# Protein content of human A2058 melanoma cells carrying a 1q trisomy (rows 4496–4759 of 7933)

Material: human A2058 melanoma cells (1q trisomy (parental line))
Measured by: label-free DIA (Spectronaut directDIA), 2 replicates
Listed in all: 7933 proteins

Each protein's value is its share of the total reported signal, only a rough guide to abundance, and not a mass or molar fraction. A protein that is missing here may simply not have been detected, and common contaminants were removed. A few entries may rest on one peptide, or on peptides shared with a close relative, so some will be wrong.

gene	abundance (ppm)
NFYC	24
BCAR1	24
CEP97	24
COMMD8	24
RPS19BP1	24
MYADM	24
CD46	24
ZNF346	24
SLC52A2	24
PARG	24
HPF1	24
TPD52L1	24
PRNP	24
NCAPH2	24
INPP1	24
STX16	24
RLIG1	24
TMEM63B	24
YIPF6	24
COL4A1	24
MLH1	24
SEPTIN3	24
PTAR1	24
AGO1	24
CIT	24
UBXN6	24
CLCC1	24
ARHGAP35	24
SERPINA3	24
TRIM24	24
SMG8	24
MED13	24
SS18	24
CYP2R1	24
POGLUT2	24
LRRC41	24
TRIP11	24
CAMK2G	24
BAZ1A	24
SCAMP1	24
OPLAH	24
ARHGEF6	24
CNTN1	24
MBLAC2	24
PDIA5	24
ZDHHC20	24
ANAPC10	24
NDUFB7	24
MAPKAPK2	24
ANKRD13A	24
CCNH	24
ANKRD10	24
WIPI2	24
XIAP	24
VPS50	24
PLPP3	24
MAN1B1	24
MED23	24
CCN2	24
SCPEP1	24
SLC39A7	24
CHURC1	24
IRF3	24
NRF1	24
MTR	24
TIGD5	24
PPAN	24
SCAP	24
PNMA3	24
MKLN1	24
EDEM3	24
CLN3	24
NBAS	24
SYNPO2	24
GNAI1	24
FAM177A1	24
ISOC2	24
SRA1	24
MSMO1	24
MAP7	24
CHMP6	23
MPHOSPH10	23
NCAPD3	23
OXNAD1	23
PIGS	23
ALCAM	23
BLOC1S4	23
PEX1	23
RBIS	23
ORMDL2	23
TSR2	23
LRIF1	23
TPST1	23
BCKDK	23
MT-ND3	23
TLE3	23
CCDC127	23
IKBKG	23
REEP6	23
CTU2	23
STXBP5	23
UNC119B	23
NCOR1	23
SNIP1	23
CNTNAP1	23
AMZ2	23
ZFPL1	23
MPV17L2	23
TBC1D24	23
CD320	23
RPP25L	23
EHBP1	23
ACSS2	23
GTSE1	23
MACROH2A2	23
POP4	23
PGPEP1L	23
ASF1A	23
HMOX1	23
TMEM9	23
COMTD1	23
UBAC1	23
ZCCHC3	23
LMAN2L	23
CLDND1	23
ABCC1	23
MIOS	23
KHNYN	23
PPP6R2	23
FMNL2	23
WBP4	23
TEX30	23
DCAF1	23
KANK1	23
PIK3CB	23
TRAPPC13	23
ALG2	23
ARG2	23
CEACAM5	23
LGMN	23
SIAE	23
VMA22	23
ACTR8	23
SIL1	23
BLOC1S2	23
APPL2	23
MSLN	23
ADAM15	23
USP12/USP46	23
TMEM38B	23
COX6A1	23
TTC38	23
HPS5	23
RING1	23
MTMR12	23
ANAPC2	23
IREB2	23
QRICH1	23
CYP11B2	23
LEMD3	23
BRD1	23
LZTS1	23
ANKRD40	23
CDC25A	23
CTDNEP1	23
MGAT1	23
BCL7B	23
LIAT1	23
GLT8D1	23
ZMYM3	23
GNPDA2	23
EYA4	23
SNUPN	23
POU2F1	23
BCL7C	23
ANKRD54	23
DDX55	23
KIF1C	23
GYG2	23
TCEAL6/TCEAL3	22
CFAP298	22
TM7SF3	22
H3-3A	22
STRBP	22
CHEK1	22
MEF2D	22
LIMD2	22
TRAPPC5	22
SACS	22
KAT14	22
SGPL1	22
THNSL1	22
METTL26	22
ANAPC16	22
TMED3	22
CAPN5	22
IFT27	22
HDAC6	22
WDR48	22
TAF10	22
FECH	22
EP400	22
PEX6	22
RWDD1	22
ERCC1	22
ERMP1	22
SLC37A4	22
TSEN15	22
DES	22
MAPK10	22
SLC30A6	22
COG7	22
UBP1	22
IGFBP2	22
LENG1	22
KIF3A	22
RGS10	22
RALGAPB	22
INCENP	22
NFRKB	22
YIF1B	22
RNF14	22
SLC2A3	22
C1orf198	22
MRPL30	22
TRAPPC11	22
RCOR3	22
ANKLE2	22
ADGRE5	22
DHX40	22
SLC23A2	22
SPRED1	22
FAM114A2	22
LRATD2	22
TMEM223	22
USP28	22
TSPY2/TSPY3/TSPY4/…	22
GSTZ1	22
TDG	22
ORC5	22
HS2ST1	22
TSPAN8	22
IFITM3	22
LRRC8C	22
TMEM205	22
DUS3L	22
MALT1	22
STAT5B	22
ZNF687	22
TMOD2	22
CHAC2	22
ATF7IP	22
PBXIP1	22
INTS8	22
RASAL2	22
TMEM164	22
MECR	22
MTIF2	22
FBXO17	22
CCZ1B/CCZ1	22
SERPINB1	22
LRRC20	22
STAT6	22
CANT1	22